## Arabidopsis thaliana PRDA1 (Protein PEP-RELATED DEVELOPMENT ARRESTED 1, chloroplastic)

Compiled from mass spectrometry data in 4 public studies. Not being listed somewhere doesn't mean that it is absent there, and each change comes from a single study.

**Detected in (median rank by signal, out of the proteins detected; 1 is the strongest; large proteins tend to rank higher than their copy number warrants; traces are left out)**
* whole plant [rank 2400 of 7700 (2 studies, 1500 to 3200)]
* seedling [rank 3800 of 6400 (2 studies, 3100 to 4400)]

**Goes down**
* carbon starvation vs control with carbon [Arabidopsis thaliana Col-0 plants]: 3.6-fold (n=4)
* nitrogen starvation vs control with nitrogen [Arabidopsis thaliana Col-0 plants]: 7.5-fold (n=4)
* carbon starvation vs control with carbon, in atg5 knockout [Arabidopsis thaliana plants]: 17-fold (n=4)
* nitrogen starvation vs control with nitrogen, in atg5 knockout [Arabidopsis thaliana plants]: 7.9-fold (n=4); this study has 4 more such comparisons